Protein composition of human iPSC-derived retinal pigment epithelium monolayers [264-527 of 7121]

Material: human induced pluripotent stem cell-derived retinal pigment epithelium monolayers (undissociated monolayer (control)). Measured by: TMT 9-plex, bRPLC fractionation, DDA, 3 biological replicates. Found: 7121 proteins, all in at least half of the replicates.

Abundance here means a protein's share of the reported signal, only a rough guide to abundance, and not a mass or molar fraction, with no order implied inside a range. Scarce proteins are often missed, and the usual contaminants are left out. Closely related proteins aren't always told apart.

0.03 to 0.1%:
gene	protein
AASS	Alpha-aminoadipic semialdehyde synthase, mitochondrial
ACLY	ATP-citrate synthase
ACOT1	Acyl-coenzyme A thioesterase 1
ACTB	Actin, cytoplasmic 1
ACTR3	Actin-related protein 3
ADH5	Alcohol dehydrogenase class-3
AFDN	Afadin
AFG3L2	Mitochondrial inner membrane m-AAA protease component AFG3L2
AGRN	Agrin
AHCY	Adenosylhomocysteinase
AHCYL2	Adenosylhomocysteinase 3
AIFM1	Apoptosis-inducing factor 1, mitochondrial
AKAP12	A-kinase anchor protein 12
ALDH1A1	Aldehyde dehydrogenase 1A1
ALDH4A1	Delta-1-pyrroline-5-carboxylate dehydrogenase, mitochondrial
ANXA1	Annexin A1
AP2A1	AP-2 complex subunit alpha-1
AP3B1	AP-3 complex subunit beta-1
APEX1	DNA repair nuclease/redox regulator APEX1
APP	Amyloid-beta precursor protein
ARCN1	Coatomer subunit delta
ARSA	Arylsulfatase A
ATP2B4	Plasma membrane calcium-transporting ATPase 4
ATP5F1C	ATP synthase F(1) complex subunit gamma, mitochondrial
ATP5PB	ATP synthase peripheral stalk subunit b, mitochondrial
ATP6V0A1	V-type proton ATPase 116 kDa subunit a 1
ATP6V1C1	V-type proton ATPase subunit C 1
BCL2L13	Bcl-2-like protein 13
C1QBP	Complement component 1 Q subcomponent-binding protein, mitochondrial
CALU	Calumenin
CAPN2	Calpain-2 catalytic subunit
CAPZB	F-actin-capping protein subunit beta
CAST	Calpastatin
CAT	Catalase
CCT4	T-complex protein 1 subunit delta
CCT6A	T-complex protein 1 subunit zeta
CGNL1	Cingulin-like protein 1
CHD4	Chromodomain-helicase-DNA-binding protein 4
CIRBP	Cold-inducible RNA-binding protein
CKAP5	Cytoskeleton-associated protein 5
CKB	Creatine kinase B-type
CLIC4	Chloride intracellular channel protein 4
CNN3	Calponin-3
CNP	2',3'-cyclic-nucleotide 3'-phosphodiesterase
COL8A1	Collagen alpha-1(VIII) chain
COLEC12	Collectin-12
COMT	Catechol O-methyltransferase
COPG1	Coatomer subunit gamma-1
CPNE3	Copine-3
CPT2	Carnitine O-palmitoyltransferase 2, mitochondrial
CRISPLD1	Cysteine-rich secretory protein LCCL domain-containing 1
CS	Citrate synthase, mitochondrial
CSE1L	Exportin-2
CTSB	Cathepsin B
CTTN	Src substrate cortactin
DARS1	Aspartate--tRNA ligase, cytoplasmic
DCTN1	Dynactin subunit 1
DDB1	DNA damage-binding protein 1
DDX39B	Spliceosome RNA helicase DDX39B
DDX5	Probable ATP-dependent RNA helicase DDX5
DHX15	ATP-dependent RNA helicase DHX15
DLD	Dihydrolipoyl dehydrogenase, mitochondrial
DLST	Dihydrolipoyllysine-residue succinyltransferase component of 2-oxoglutarate dehydrogenase complex, mitochondrial
DNM1L	Dynamin-1-like protein
ECH1	Delta(3,5)-Delta(2,4)-dienoyl-CoA isomerase, mitochondrial
ECI2	Enoyl-CoA delta isomerase 2
EEA1	Early endosome antigen 1
EEF1G	Elongation factor 1-gamma
EFTUD2	116 kDa U5 small nuclear ribonucleoprotein component
EIF3B	Eukaryotic translation initiation factor 3 subunit B
EIF3D	Eukaryotic translation initiation factor 3 subunit D
EIF3E	Eukaryotic translation initiation factor 3 subunit E
EIF4A1	Eukaryotic initiation factor 4A-I
EIF4G1	Eukaryotic translation initiation factor 4 gamma 1
EIF4G2	Eukaryotic translation initiation factor 4 gamma 2
EPHX2	Bifunctional epoxide hydrolase 2
FERMT2	Fermitin family homolog 2
FKBP4	Peptidyl-prolyl cis-trans isomerase FKBP4
FRZB	Secreted frizzled-related protein 3
FUBP1	Far upstream element-binding protein 1
GAA	Lysosomal alpha-glucosidase
GLG1	Golgi apparatus protein 1
GLO1	Lactoylglutathione lyase
GLOD4	Glyoxalase domain-containing protein 4
GMPS	GMP synthase [glutamine-hydrolyzing]
GNAI2	Guanine nucleotide-binding protein G(i) subunit alpha-2
GNB1	Guanine nucleotide-binding protein G(I)/G(S)/G(T) subunit beta-1
GOLGA4	Golgin subfamily A member 4
GOLGB1	Golgin subfamily B member 1
GPX1	Glutathione peroxidase 1
GSR	Glutathione reductase, mitochondrial
GTF2I	General transcription factor II-I
GYS1	Glycogen [starch] synthase, muscle
H1-4	Histone H1.4
HDLBP	Vigilin
HEXA	Beta-hexosaminidase subunit alpha
HMGB1	High mobility group protein B1
HNRNPA1/HNRNPA1L2	Heterogeneous nuclear ribonucleoprotein A1
HNRNPA3	Heterogeneous nuclear ribonucleoprotein A3
HNRNPC	Heterogeneous nuclear ribonucleoproteins C1/C2
HNRNPD	Heterogeneous nuclear ribonucleoprotein D0
HNRNPR	Heterogeneous nuclear ribonucleoprotein R
HNRNPUL2	Heterogeneous nuclear ribonucleoprotein U-like protein 2
HSD17B12	Very-long-chain 3-oxoacyl-CoA reductase
HSD17B2	17-beta-hydroxysteroid dehydrogenase type 2
HSD17B4	Peroxisomal multifunctional enzyme type 2
HSPB1	Heat shock protein beta-1
HSPG2	Basement membrane-specific heparan sulfate proteoglycan core protein
HTRA1	Serine protease HTRA1
IARS1	Isoleucine--tRNA ligase, cytoplasmic
IARS2	Isoleucine--tRNA ligase, mitochondrial
IGF2R	Cation-independent mannose-6-phosphate receptor
IPO5	Importin-5
ITGB1	Integrin beta-1
ITGB4	Integrin beta-4
IVD	Isovaleryl-CoA dehydrogenase, mitochondrial
KHSRP	Far upstream element-binding protein 2
KRT19	Keratin, type I cytoskeletal 19
LAP3	Cytosol aminopeptidase
LETM1	Mitochondrial proton/calcium exchanger protein
LGALS1	Galectin-1
LTBP1	Latent-transforming growth factor beta-binding protein 1
MACROH2A1	Core histone macro-H2A.1
MACROH2A2	Core histone macro-H2A.2
MANBA	Beta-mannosidase
MAPRE1	Microtubule-associated protein RP/EB family member 1
MARS1	Methionine--tRNA ligase, cytoplasmic
MATR3	Matrin-3
MFGE8	Lactadherin
MLEC	Malectin
MMP14	Matrix metalloproteinase-14
MTDH	Protein LYRIC
MVP	Major vault protein
MYH14	Myosin-14
MYH3	Myosin-3
MYO5A	Unconventional myosin-Va
MYO7A	Unconventional myosin-VIIa
MYOF	Myoferlin
NAGA	Alpha-N-acetylgalactosaminidase
NAGLU	Alpha-N-acetylglucosaminidase
NARS1	Asparagine--tRNA ligase, cytoplasmic
NCKAP1	Nck-associated protein 1
NCSTN	Nicastrin
NDUFS2	NADH dehydrogenase [ubiquinone] iron-sulfur protein 2, mitochondrial
NEDD4L	E3 ubiquitin-protein ligase NEDD4-like
NIBAN1	Protein Niban 1
NOG	Noggin
NOMO2	BOS complex subunit NOMO2
NPC1	NPC intracellular cholesterol transporter 1
NPC2	NPC intracellular cholesterol transporter 2
NSFL1C	NSFL1 cofactor p47
NUTF2	Nuclear transport factor 2
OPA1	Dynamin-like GTPase OPA1, mitochondrial
OSBPL1A	Oxysterol-binding protein-related protein 1
PA2G4	Proliferation-associated protein 2G4
PARP1	Poly [ADP-ribose] polymerase 1
PDCD6IP	Programmed cell death 6-interacting protein
PDHB	Pyruvate dehydrogenase E1 component subunit beta, mitochondrial
PFN1	Profilin-1
PHB2	Prohibitin-2
PI4K2A	Phosphatidylinositol 4-kinase type 2-alpha
PPA1	Inorganic pyrophosphatase
PPA2	Inorganic pyrophosphatase 2, mitochondrial
PPIB	Peptidyl-prolyl cis-trans isomerase B
PPL	Periplakin
PRCP	Lysosomal Pro-X carboxypeptidase
PRDX4	Peroxiredoxin-4
PRDX6	Peroxiredoxin-6
PREP	Prolyl endopeptidase
PRKCSH	Glucosidase 2 subunit beta
PRPH	Peripherin
PRXL2A	Peroxiredoxin-like 2A
PSMC1	26S proteasome regulatory subunit 4
PSMC2	26S proteasome regulatory subunit 7
PSMC3	26S proteasome regulatory subunit 6A
PSMC4	26S proteasome regulatory subunit 6B
PSMD11	26S proteasome non-ATPase regulatory subunit 11
PSMD12	26S proteasome non-ATPase regulatory subunit 12
PSMD2	26S proteasome non-ATPase regulatory subunit 2
PSPC1	Paraspeckle component 1
PTBP1	Polypyrimidine tract-binding protein 1
PTGDS	Prostaglandin-H2 D-isomerase
PTGR1	Prostaglandin reductase 1
PUF60	Poly(U)-binding-splicing factor PUF60
PYGM	Glycogen phosphorylase, muscle form
QARS1	Glutamine--tRNA ligase
RAB5C	Ras-related protein Rab-5C
RACK1	Small ribosomal subunit protein RACK1
RAD50	DNA repair protein RAD50
RAP1B	Ras-related protein Rap-1b
RARS1	Arginine--tRNA ligase, cytoplasmic
RDX	Radixin
RO60	RNA-binding protein RO60
RPL3	Large ribosomal subunit protein uL3
RPL5	Large ribosomal subunit protein uL18
RPL7	Large ribosomal subunit protein uL30
RPL7A	Large ribosomal subunit protein eL8
RPLP0/RPLP0P6	Large ribosomal subunit protein uL10
RPN2	Dolichyl-diphosphooligosaccharide--protein glycosyltransferase subunit 2
RPS17	Small ribosomal subunit protein eS17
RPS27A/UBB/UBC	Ubiquitin-ribosomal protein eS31 fusion protein
RPS3	Small ribosomal subunit protein uS3
RPS3A	Small ribosomal subunit protein eS1
RPS4X	Small ribosomal subunit protein eS4, X isoform
RPSA	Small ribosomal subunit protein uS2
RTCB	RNA-splicing ligase RtcB homolog
RUVBL1	RuvB-like 1
RUVBL2	RuvB-like 2
SAE1	SUMO-activating enzyme subunit 1
SAMM50	Sorting and assembly machinery component 50 homolog
SARS1	Serine--tRNA ligase, cytoplasmic
SCARB2	Lysosome membrane protein 2
SCPEP1	Retinoid-inducible serine carboxypeptidase
SDHA	Succinate dehydrogenase [ubiquinone] flavoprotein subunit, mitochondrial
SEC24C	Protein transport protein Sec24C
SEC31A	Protein transport protein Sec31A
SELENBP1	Methanethiol oxidase
SEPTIN7	Septin-7
SERBP1	SERPINE1 mRNA-binding protein 1
SERPINH1	Serpin H1
SF3B1	Splicing factor 3B subunit 1
SF3B3	Splicing factor 3B subunit 3
SH3BGRL	Adapter SH3BGRL
SLC25A13	Electrogenic aspartate/glutamate antiporter SLC25A13, mitochondrial
SLC2A1	Solute carrier family 2, facilitated glucose transporter member 1
SLK	STE20-like serine/threonine-protein kinase
SMC1A	Structural maintenance of chromosomes protein 1A
SMS	Spermine synthase
SNX5	Sorting nexin-5
SOD2	Superoxide dismutase [Mn], mitochondrial
SOSTDC1	Sclerostin domain-containing protein 1
SPTBN2	Spectrin beta chain, non-erythrocytic 2
SSB	Lupus La protein
STOM	Stomatin
STOML2	Stomatin-like protein 2, mitochondrial
SUCLG2	Succinate--CoA ligase [GDP-forming] subunit beta, mitochondrial
TALDO1	Transaldolase
TARS1	Threonine--tRNA ligase 1, cytoplasmic
TES	Testin
TFG	Protein TFG
TFRC	Transferrin receptor protein 1
TJP1	Tight junction protein 1
TMED10	Transmembrane emp24 domain-containing protein 10
TOMM70	Mitochondrial import receptor subunit TOM70
TOP2B	DNA topoisomerase 2-beta
TRAP1	Heat shock protein 75 kDa, mitochondrial
TRIM28	Transcription intermediary factor 1-beta
TUBB	Tubulin beta chain
TUBB4A	Tubulin beta-4A chain
TYR	Tyrosinase
UBR4	E3 ubiquitin-protein ligase UBR4
UCHL1	Ubiquitin carboxyl-terminal hydrolase isozyme L1
UGP2	UTP--glucose-1-phosphate uridylyltransferase
UQCRC1	Cytochrome b-c1 complex subunit 1, mitochondrial
UQCRC2	Cytochrome b-c1 complex subunit 2, mitochondrial
USO1	General vesicular transport factor p115
USP14	Ubiquitin carboxyl-terminal hydrolase 14
VARS1	Valine--tRNA ligase
VDAC3	Non-selective voltage-gated ion channel VDAC3
VPS13C	Intermembrane lipid transfer protein VPS13C
VPS35	Vacuolar protein sorting-associated protein 35
XPNPEP1	Xaa-Pro aminopeptidase 1
YWHAG	14-3-3 protein gamma
YWHAQ	14-3-3 protein theta